# Eukaryotic translation initiation factor 5B (EIF5B), Gallus gallus

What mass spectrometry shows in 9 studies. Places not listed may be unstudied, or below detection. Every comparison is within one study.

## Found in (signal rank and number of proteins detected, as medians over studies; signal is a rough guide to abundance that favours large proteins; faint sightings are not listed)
bursa of Fabricius (Gallus gallus with Reticuloendotheliosis virus)  rank 180 of 5600 (1 study)
DT40 cells  rank 370 of 5100 (2 studies, 300 to 440)
embryonic fibroblasts  rank 310 of 2300 (1 study)
chondrogenic micromass culture  rank 890 of 5900 (1 study)
midbrain  rank 1000 of 5800 (1 study)
brain  rank 1400 of 6300 (1 study)
liver  rank 2300 of 5300 (1 study)

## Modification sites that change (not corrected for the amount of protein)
S163 phosphorylation (E1BVP1): chicken embryos (blastoderm) | diapause (cold storage at 16 °C for about a week) vs fresh | 1.3-fold lower (n=3)
S163 phosphorylation (E1BVP1): chicken embryos (blastoderm) | 4 h incubation at 37.8 °C vs diapause | 1.5-fold higher (n=3)
S188 phosphorylation (E1BVP1): chicken embryos (blastoderm) | 4 h incubation at 37.8 °C vs diapause | 1.3-fold lower (n=3)